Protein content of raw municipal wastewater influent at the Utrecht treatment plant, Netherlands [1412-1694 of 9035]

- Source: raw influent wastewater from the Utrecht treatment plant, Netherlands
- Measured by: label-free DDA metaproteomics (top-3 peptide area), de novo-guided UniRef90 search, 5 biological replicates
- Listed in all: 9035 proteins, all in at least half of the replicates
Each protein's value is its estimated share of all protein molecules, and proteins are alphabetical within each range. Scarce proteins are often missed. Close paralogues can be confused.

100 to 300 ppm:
gene or accession	name	organism
A0A0D0SIA4	Large ribosomal subunit protein bL31	
A0A0Q5UJB4	Large ribosomal subunit protein uL22	
A0A0U5MDE2	Nitrite reductase	
A0A125A1H8	Large ribosomal subunit protein bL12	
A0A1C5P0A8	Flagellin	
A0A1C6FZZ4	Starch-binding module 26 domain-containing protein	
A0A1H8Z8I2	Large ribosomal subunit protein bL31	
A0A1U9JJ20	Porin	
A0A1Y3CJJ8	Large ribosomal subunit protein uL3	
A0A2G6YHB1	Putative porin	
A0A2L0I7C8	Acyl-CoA dehydrogenase	
A0A2N6G1R8	Nitrite reductase	
A0A2S0LC18	Alkyl hydroperoxide reductase	
A0A350YID1	Large ribosomal subunit protein uL11	
A0A352BT17	Orotate phosphoribosyltransferase	
A0A357GQT1	CSD domain-containing protein	
A0A357TJB9	3-hydroxybutyryl-CoA dehydrogenase	
A0A367GIR5	ABC transporter substrate-binding protein	
A0A3B9D8W9	Flagellin	
A0A3B9K6V8	Large ribosomal subunit protein bL31	
A0A3D3MR93	Tagaturonate reductase	
A0A3D3MTK2	Acetohydroxy-acid isomeroreductase	
A0A413QFM1	Glycosyl hydrolase family 13 catalytic domain-containing protein	
A0A494T927	Outer membrane fibronectin-binding protein	
A0A5C8C2Z8	Electron transfer flavoprotein-ubiquinone oxidoreductase	
A0A5P0UTL3	Lipoprotein	
A0A6G8CSR6	Cell surface protein	
A0A7C6BS15	Formate--tetrahydrofolate ligase	
A0A7U9N8P7	ABC transporter substrate-binding protein	
A0A7Y5M5J6	Cell surface protein	
A0A939WVD5	TonB-dependent receptor	
A0A963JSK7	Porin	
A0A963JWK6	Glutamate dehydrogenase	
A0A969B1N9	SusC/RagA family TonB-linked outer membrane protein	
A0A9D9YRZ6	Urease subunit gamma	
A0AA42NQL0	YadA C-terminal domain-containing protein	
A0AA46KF20	OmpA family protein	
A0AA90ZZC1	DUF5115 domain-containing protein	
A0AAC9CCB7	50S ribosomal protein L22	
A3860_20380	Nitrous oxide reductase	Niastella vici
acpP	Acyl carrier protein	Alistipes shahii
actP	Cation acetate symporter	Rhodoferax koreensis
actP_2	Cation acetate symporter	Zoogloea ramigera
adhE	Aldehyde-alcohol dehydrogenase	Faecalibacterium prausnitzii
Ahy_B09g098937	Legume lectin domain-containing protein	Arachis hypogaea
atpA1	ATP synthase subunit alpha	Zoogloea ramigera
B0174_10795	Glutamine synthetase	Arcobacter caeni
BHF72_0576	Outer membrane family protein	Cloacibacterium normanense
BHF72_1186	Outer membrane efflux family protein	Cloacibacterium normanense
BHV80_17635	Uncharacterized protein	Phocaeicola vulgatus
BiP/grp78	Glucose-regulated protein 78	Solanum lycopersicum
BMY1	Beta-amylase	Zea mays
Bun01g_18520	Fructose-bisphosphate aldolase	Bacteroides uniformis
Bun01g_19200	SusE outer membrane protein domain-containing protein	Bacteroides uniformis
BvMPK_2937	Tetratricopeptide repeat	Phocaeicola vulgatus
C3729_05300	SusC/RagA family TonB-linked outer membrane protein	Cloacibacterium normanense
C6X1G1	Small ribosomal subunit protein bS16	
C802_00324	Gluconate 5-dehydrogenase	Phocaeicola sartorii
CA4	Carbonic anhydrase 4	Homo sapiens
CEL	Bile salt-activated lipase	Homo sapiens
CFT61_15720	Uncharacterized protein	Segatella copri
CJ670_05055	Plasminogen-binding protein PgbA N-terminal domain-containing protein	Aliarcobacter cryaerophilus
CJ671_08235	Plasminogen-binding protein PgbB	Aliarcobacter cryaerophilus
CJ673_05695	DUF904 domain-containing protein	Aliarcobacter cryaerophilus
CJ673_06465	Single-stranded DNA-binding protein	Aliarcobacter cryaerophilus
CJ673_06765	Periplasmic nitrate reductase electron transfer subunit	Aliarcobacter cryaerophilus
clpB	Chaperone protein ClpB	Acinetobacter brisouii
cspA_2	Cold-shock protein	Clostridium folliculivorans
cysK	Cysteine synthase	Ruminococcus albus
D7V20_16140	Alpha/beta hydrolase	Acinetobacter rongchengensis
DF188_03615	HP0268 domain-containing protein	Aliarcobacter skirrowii
DSP	Desmoplakin	Homo sapiens
DW150_20210	Tetratricopeptide repeat protein	Phocaeicola vulgatus
DW250_10875	DUF4840 domain-containing protein	Segatella copri
DWV76_12600	DUF4840 domain-containing protein	Segatella copri
DWX04_13310	Tetratricopeptide repeat protein	Phocaeicola vulgatus
DXC44_04260	Plasminogen binding protein	Phocaeicola vulgatus
efp	Elongation factor P	Subdoligranulum variabile
EH214_01096	TPR repeat protein	Phocaeicola vulgatus
eno	Enolase	Parabacteroides chartae
EV209_0087	Phosphate acetyltransferase	Cuneatibacter caecimuris
F2Y51_24220	Methylmalonyl-CoA carboxyltransferase	Phocaeicola dorei
F7D25_01405	DUF1735 domain-containing protein	Segatella copri
F7D25_15040	Efflux RND transporter periplasmic adaptor subunit	Segatella copri
F7D59_02035	DUF4840 domain-containing protein	Segatella copri
F946_00326	Porin domain-containing protein	Acinetobacter johnsonii
F989_02910	Outer membrane protein omp38	Acinetobacter parvus
fbaB_1	Fructose-bisphosphate aldolase class 1	Bacteroides intestinalis
fusA	Elongation factor G	Segatella hominis
FYJ73_10170	Malate dehydrogenase	Hallella mizrahii
GAS37_10265	DUF4988 domain-containing protein	Phocaeicola vulgatus
GAZ06_01805	Tetratricopeptide repeat protein	Phocaeicola vulgatus
gdhA	Glutamate dehydrogenase	Roseburia intestinalis
gltA	Citrate synthase	Aliarcobacter thereius
glyQS	Glycine--tRNA ligase	Segatella copri
gno	Gluconate 5-dehydrogenase	Phocaeicola vulgatus
gpmI	2 3-bisphosphoglycerate-independent phosphoglycerate mutase	Faecalibacterium duncaniae
groEL	Chaperonin GroEL	Delftia acidovorans
groES	Co-chaperonin GroES	Streptococcus thermophilus
hcp	Hydroxylamine reductase	Arcobacter ellisii
HMPREF1058_02016	Tetratricopeptide repeat protein	Phocaeicola vulgatus
HUV05_15520	Tetratricopeptide repeat protein	Phocaeicola vulgatus
ilvC	Acetohydroxy acid isomeroreductase	Arcobacter suis
JCM17207_20530	GGGtGRT protein	Faecalibacterium gallinarum
JUP	Junction plakoglobin	Homo sapiens
KQS_03690	Probable outer membrane protein	Flavobacterium indicum
KRT6B	Keratin, type II cytoskeletal 6B	Homo sapiens
leuC	3-isopropylmalate dehydratase large subunit	Aliarcobacter butzleri
LOC107322041	Myosin heavy chain skeletal muscle adult-like	Coturnix japonica
LOC121850966	Keratin type II cytoskeletal 8-like	Callorhinchus milii
LPB137_09550	2-oxoglutarate synthase subunit alpha	Poseidonibacter parvus
mdh	Malate dehydrogenase	Aeromonas salmonicida
mdh	Malate dehydrogenase	Acinetobacter radioresistens
N8XFQ7	DNA-binding protein HU-beta	
O75612	Carboxylic ester hydrolase	Homo sapiens
ompA	Outer membrane protein A	Klebsiella pneumoniae
oorA	2-oxoglutarate:acceptor oxidoreductase alpha subunit	Malaciobacter pacificus
ORAREDHAP_LOCUS51087	Cupin type-1 domain-containing protein	Prunus armeniaca
P02872	Galactose-binding lectin	Arachis hypogaea
P49118	Luminal-binding protein	Solanum lycopersicum
paaH	3-hydroxybutyryl-CoA dehydrogenase	Roseburia intestinalis
pckA	Phosphoenolpyruvate carboxykinase (ATP)	Algoriphagus aquaeductus
Pden_0793	L-aspartate-binding protein / L-glutamate-binding protein / L-glutamine-binding protein / L-asparagine-binding protein	Paracoccus denitrificans
pepE_2	Aminopeptidase	Phocaeicola vulgatus
Pnuc_0924	3-oxoacyl-[acyl-carrier-protein] reductase	Polynucleobacter asymbioticus
PREVCOP_05152	Lipoprotein	Segatella copri
PSAP	Prosaposin	Homo sapiens
R6QRU6	Large ribosomal subunit protein bL31	
R6ZYF6	Large ribosomal subunit protein bL31	
R7JL43	Fibronectin type III domain protein	
R7KVK3	Chaperone protein DnaK	
rne	Ribonuclease E	Pulveribacter suum
rplD	Large ribosomal subunit protein uL4	Aliarcobacter cryaerophilus
rplL	Large ribosomal subunit protein bL12	Faucicola osloensis
rplL	Large ribosomal subunit protein bL12	Comamonas denitrificans
rplL	Large ribosomal subunit protein bL12	Cloacibacterium normanense
rplV	Large ribosomal subunit protein uL22	Flavobacterium columnare
rplY	Large ribosomal subunit protein bL25	Arcobacter ellisii
rpmB	Large ribosomal subunit protein bL28	Moraxella macacae
rpmB	Large ribosomal subunit protein bL28	Ectopseudomonas mendocina
rpmB	Large ribosomal subunit protein bL28	Pseudomonas fluorescens
rpmC	Large ribosomal subunit protein uL29	Stutzerimonas stutzeri
rpmE	Large ribosomal subunit protein bL31	Qiania dongpingensis
rpmE	Large ribosomal subunit protein bL31	Lachnospira eligens
rpmE	Large ribosomal subunit protein bL31	[Clostridium] fimetarium
rpsB	Small ribosomal subunit protein uS2	Aeromonas cavernicola
rpsC	Small ribosomal subunit protein uS3	Segatella copri
rpsC	Small ribosomal subunit protein uS3	Pseudomonas syringae
rpsH	Small ribosomal subunit protein uS8	Faecalibacterium prausnitzii
rpsH	Small ribosomal subunit protein uS8	Acinetobacter baylyi
rpsJ	Small ribosomal subunit protein uS10	Parabacteroides distasonis
rpsJ	Small ribosomal subunit protein uS10	Bacteroides thetaiotaomicron
rpsP	Small ribosomal subunit protein bS16	Halpernia humi
rsfS	Ribosomal silencing factor RsfS	Aliarcobacter cryaerophilus
SAMN05421749_102295	Electron transfer flavoprotein-ubiquinone oxidoreductase	Acinetobacter marinus
SAMN05660349_00920	Iron complex outermembrane recepter protein	Parabacteroides chartae
sodB	Superoxide dismutase	Aeromonas veronii
Tci_000505	3-hydroxybutyryl-CoA epimerase	Tanacetum cinerariifolium
thiG	Thiazole synthase	Arcobacter sp. AZ-2023
tig	Trigger factor	Arcobacter sp. AZ-2023
TPAS_214	PTS system mannose-specific EIIAB component	Trichococcus pasteurii
tpiA_2	Triosephosphate isomerase	Blautia producta
tuf	Elongation factor Tu	Belliella baltica
tuf	Elongation factor Tu	Fluviicoccus keumensis
UniRef100_UPI00051B9DD2	30S ribosomal protein S2	
UniRef100_UPI0005A61642	30S ribosomal protein S2	
UniRef100_UPI0005B1FDF6	30S ribosomal protein S2	
UniRef100_UPI000D01B54C	DctP family TRAP transporter solute-binding subunit	
UniRef100_UPI000E4799DD	hypothetical protein	
UniRef100_UPI000F896340	malate dehydrogenase	
UniRef100_UPI00112F51D2	thiazole synthase	
UniRef100_UPI00112F6DFC	trigger factor	
UniRef100_UPI00155DE15A	hypothetical protein	
UniRef100_UPI00189E95A3	tetratricopeptide repeat protein	
UniRef100_UPI0018A5C44A	30S ribosomal protein S2	
UniRef100_UPI00191CEE7F	malate dehydrogenase	
UniRef100_UPI00191DDC3F	malate dehydrogenase	
UniRef100_UPI00191FBB58	malate dehydrogenase	
UniRef100_UPI00192AB620	gluconate 5-dehydrogenase	
UniRef100_UPI0019331AB8	malate dehydrogenase	
UniRef100_UPI00196B9AB8	ABC transporter substrate-binding protein	
UniRef100_UPI001AAF0C51	malate dehydrogenase	
UniRef100_UPI001B31EDB0	malate dehydrogenase	
UniRef100_UPI001B323C1A	malate dehydrogenase	
UniRef100_UPI001BD14FC5	30S ribosomal protein S2	
UniRef100_UPI001C22E715	malate dehydrogenase	
UniRef100_UPI001C2B9462	hypothetical protein	
UniRef100_UPI001C75F23F	malate dehydrogenase	
UniRef100_UPI001D060E91	malate dehydrogenase	
UniRef100_UPI001F15B6E1	malate dehydrogenase	
UniRef100_UPI001F27607E	malate dehydrogenase	
UniRef100_UPI00214EBB18	malate dehydrogenase	
UniRef100_UPI002165CC14	hypothetical protein	
UniRef100_UPI00227C51BA	30S ribosomal protein S2	
UniRef100_UPI00234D220A	tetratricopeptide repeat protein	
UniRef100_UPI00244342A9	30S ribosomal protein S2	
UniRef100_UPI0025931321	gluconate 5-dehydrogenase	
UniRef100_UPI00260C22A2	nitrite reductase	
UniRef100_UPI0026E1CB40	PL29 family lyase N-terminal domain-containing protein	
UniRef100_UPI00280B452B	class I fructose-bisphosphate aldolase	
UniRef100_UPI0028A3D434	glucuronate isomerase	
UniRef100_UPI0029D630EE	malate dehydrogenase	
UniRef100_UPI002A81AB61	class I fructose-bisphosphate aldolase	
UniRef100_UPI002B475C66	malate dehydrogenase	
UniRef100_UPI002B48F766	ABC transporter substrate-binding protein	
UniRef100_UPI002B4A44BD	malate dehydrogenase	
UniRef100_UPI0030077F94	malate dehydrogenase	
UniRef90_UPI0005C6EEA1	phosphopyruvate hydratase	
UniRef90_UPI0006C4F25B	SusF/SusE family outer membrane protein	
UniRef90_UPI0007775BE1	keratin type II cytoskeletal 6C-like	
UniRef90_UPI000EF5026D	porin	
UniRef90_UPI001917DBAE	transferrin-binding protein-like solute binding protein	
UniRef90_UPI001AC7A3C2	hypothetical protein	
UniRef90_UPI001B8B8E05	flagellin	
UniRef90_UPI001BB5400B	acyl-CoA dehydrogenase C-terminal domain-containing protein	
UniRef90_UPI001BCC6C42	SusC/RagA family TonB-linked outer membrane protein	
UniRef90_UPI001C495A4D	HU family DNA-binding protein	
UniRef90_UPI001F11DA92	triose-phosphate isomerase	
UniRef90_UPI001FAF7A20	class II fructose-bisphosphate aldolase	
UniRef90_UPI0021B43B48	molybdopterin-dependent oxidoreductase	
UniRef90_UPI0023B031E8	fimbrial protein	
UniRef90_UPI0023DC4CCF	cell surface protein	
UniRef90_UPI0023DF94B2	IgGFc-binding protein isoform X1	
UniRef90_UPI00256EA0FF	fimbrial protein	
UniRef90_UPI002627204F	porin	
UniRef90_UPI00262E7C19	cation acetate symporter	
UniRef90_UPI0026346B32	citrate synthase	
UniRef90_UPI00273463B2	porin	
UniRef90_UPI002781CF56	electron transfer flavoprotein-ubiquinone oxidoreductase	
UniRef90_UPI0027E21AFB	triose-phosphate isomerase	
UniRef90_UPI00294B3C28	porin family protein	
UniRef90_UPI002A3724AA	porin	
UniRef90_UPI002D0098B9	cation acetate symporter	
UniRef90_UPI002ED29667	hypothetical protein	
UniRef90_UPI002FF33786	DUF4840 domain-containing protein	
UniRef90_UPI003003A737	IgGFc-binding protein	
UniRef90_UPI00301A01E9	Sec-dependent nitrous-oxide reductase	
V9KJC7	Keratin type II cytoskeletal 8	Callorhinchus milii
W5A_01515	Glutamate dehydrogenase	Imtechella halotolerans

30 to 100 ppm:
gene or accession	protein	organism
A0A0F5APC0	Isocitrate dehydrogenase	
A0A139NKJ8	Multiple sugar ABC transporter ATP-binding protein	
A0A1Z9MEX2	Elongation factor Tu	
A0A258NDM0	Porin	
A0A2D0IIR0	Porin domain-containing protein	
A0A928MJK7	Fucose isomerase	
CF386_00590	Isocitrate dehydrogenase	Paraphotobacterium marinum
DW916_12845	IMP cyclohydrolase	Segatella copri
icd	Isocitrate dehydrogenase	Grimontia marina
icd	Isocitrate dehydrogenase	Photobacterium damselae
pal	Peptidoglycan-associated lipoprotein	Aeromonas cavernicola
PGLYRP1	Peptidoglycan recognition protein 1	Homo sapiens
porB	Trimeric porin PorB	Uruburuella suis
pruA	L-glutamate gamma-semialdehyde dehydrogenase	Cloacibacterium normanense
purH	AICAR transformylase / IMP cyclohydrolase	Aliarcobacter skirrowii
purH	Bifunctional purine biosynthesis protein PurH	Arcobacter sp. AZ-2023
rplD	Large ribosomal subunit protein uL4	Aeromonas allosaccharophila
rpsI	Small ribosomal subunit protein uS9	Flavobacterium psychrophilum
T1682	Isocitrate dehydrogenase	Photobacterium profundum
UniRef100_UPI00051BC82E	peptidoglycan-associated lipoprotein Pal	
UniRef100_UPI00051C3719	peptidoglycan-associated lipoprotein Pal	
UniRef100_UPI0005A868F2	peptidoglycan-associated lipoprotein Pal	
UniRef100_UPI0007313D46	peptidoglycan-associated lipoprotein Pal	
UniRef100_UPI000826464B	bifunctional phosphoribosylaminoimidazolecarboxamide formyltransferase/IMP cyclohydrolase	
UniRef100_UPI000830E0D1	bifunctional phosphoribosylaminoimidazolecarboxamide formyltransferase/IMP cyclohydrolase	
UniRef100_UPI000B9B2ED5	peptidoglycan-associated lipoprotein Pal	
UniRef100_UPI000BFE18A1	peptidoglycan-associated lipoprotein Pal	
UniRef100_UPI000C88F0C7	peptidoglycan-associated lipoprotein Pal	
UniRef100_UPI00100B3210	bifunctional phosphoribosylaminoimidazolecarboxamide formyltransferase/IMP cyclohydrolase	
UniRef100_UPI00112F6F1B	Sec-dependent nitrous-oxide reductase	
UniRef100_UPI00131F568D	peptidoglycan-associated lipoprotein Pal	
UniRef100_UPI001C5D2AD6	peptidoglycan-associated lipoprotein Pal	
UniRef100_UPI0021B5C4E5	bifunctional phosphoribosylaminoimidazolecarboxamide formyltransferase/IMP cyclohydrolase	
UniRef100_UPI0021B6B0D6	bifunctional phosphoribosylaminoimidazolecarboxamide formyltransferase/IMP cyclohydrolase	
UniRef100_UPI002442DF77	peptidoglycan-associated lipoprotein Pal	
UniRef100_UPI0029AAFEC2	bifunctional phosphoribosylaminoimidazolecarboxamide formyltransferase/IMP cyclohydrolase	
UniRef100_UPI0029BAB169	bifunctional phosphoribosylaminoimidazolecarboxamide formyltransferase/IMP cyclohydrolase	
UniRef100_UPI0029BB0A9E	bifunctional phosphoribosylaminoimidazolecarboxamide formyltransferase/IMP cyclohydrolase	
UniRef100_UPI0029BD042F	bifunctional phosphoribosylaminoimidazolecarboxamide formyltransferase/IMP cyclohydrolase	
UniRef90_UPI000B34E2E1	peptidoglycan-associated lipoprotein Pal	
UniRef90_UPI001EF3721C	NADP-dependent isocitrate dehydrogenase	
UniRef90_UPI002609B508	acyl-CoA dehydrogenase	
UniRef90_UPI0028ABB566	cold-shock protein	
UniRef90_UPI002A35E673	porin	